## Cer 18:0;O2/20:0

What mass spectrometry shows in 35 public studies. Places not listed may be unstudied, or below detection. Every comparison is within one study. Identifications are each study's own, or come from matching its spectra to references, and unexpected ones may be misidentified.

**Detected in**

- liver (Mus musculus): 7 studies
- blood plasma (Homo sapiens): 3 studies
- blood plasma (Mus musculus): 3 studies
- blood serum (Mus musculus): 2 studies
- liver tumor (Mus musculus): 2 studies
- lung (Mus musculus): 2 studies
- dried blood spots (Homo sapiens): 1 study
- blood serum (Homo sapiens): 1 study
- Huh7 cells (Homo sapiens): 1 study
- liver (Homo sapiens): 1 study
- urine (Homo sapiens): 1 study
- esophagus (Homo sapiens): 1 study
- bone (Homo sapiens): 1 study
- brain organoids (Homo sapiens): 1 study
- HCT116 spheroids (Homo sapiens): 1 study
- HT-29 spheroids (Homo sapiens): 1 study
- aortic valve (Homo sapiens): 1 study
- feces (Homo sapiens): 1 study
- T3M4 cells (Homo sapiens): 1 study
- MIA PaCa-2 cells (Homo sapiens): 1 study
- blood (Homo sapiens): 1 study
- HT-1080 cells (Homo sapiens): 1 study
- heart (Mus musculus): 1 study
- RAW264.7 cells (Mus musculus): 1 study
- blood serum (Mus musculus with Toxoplasma gondii): 1 study
- lung (Mus musculus with Mycobacterium tuberculosis): 1 study
- inguinal adipose tissue (Mus musculus): 1 study
- perigonadal adipose tissue (Mus musculus): 1 study
- retina (Mus musculus): 1 study
- choroid/RPE (Mus musculus): 1 study
- paw skin (Mus musculus): 1 study
- bone marrow-derived macrophages (Mus musculus): 1 study

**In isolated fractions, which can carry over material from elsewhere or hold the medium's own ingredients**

- RAW264.7 cells, mitochondria (Mus musculus): 1 study
- RAW264.7 cells, nucleus (Mus musculus): 1 study
- RAW264.7 cells, plasma membrane (Mus musculus): 1 study
- skeletal muscle, mitochondria (Mus musculus): 1 study
- kidney cortex, mitochondria (Rattus norvegicus): 1 study

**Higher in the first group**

- fibrotic vs mildly diseased section [tricuspid aortic valve tissue from female patients with fibro-calcific aortic valve disease]: 3.5-fold (n=6)
- calcific vs mildly diseased section [tricuspid aortic valve tissue from female patients with fibro-calcific aortic valve disease]: 3.8-fold (n=6)
- calcific vs mildly diseased section [tricuspid aortic valve tissue from male patients with fibro-calcific aortic valve disease]: 1.7-fold (n=8)
- diabetes vs non-diabetic controls [serum from older men]: 1.9-fold (n=5)
- high-fat diet vs chow diet, both with plain water [serum of adult male C57BL/6 mice]: 2.7-fold (n=11)
- cerulenin (IC50, 48 h) vs control [human HCT 116 colorectal cancer spheroids]: 3.8-fold (n=5)
- Ldlr knockout vs wild type, both on normal diet [thioglycollate-elicited peritoneal macrophages of male mice]: 1.9-fold (n=9)
- Ldlr knockout vs wild type, both on high cholesterol/high fat diet [thioglycollate-elicited peritoneal macrophages of male mice]: 2.8-fold (n=9)

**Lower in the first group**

- esophageal adenocarcinoma vs healthy normal esophagus [esophageal biopsy tissue from patients]: 14-fold (n=10)
- serine/glycine-free vs control high fat diet, both with vehicle [liver of adult male C57BL/6J mice]: 1.6-fold (n=10)
- SART1 knockout liver tumors vs wild type liver, at 18 months [liver tumors of male Alb-Cre mice aged 18 months vs livers of male Alb-Cre mice aged 18 months]: 3.1-fold (n=3)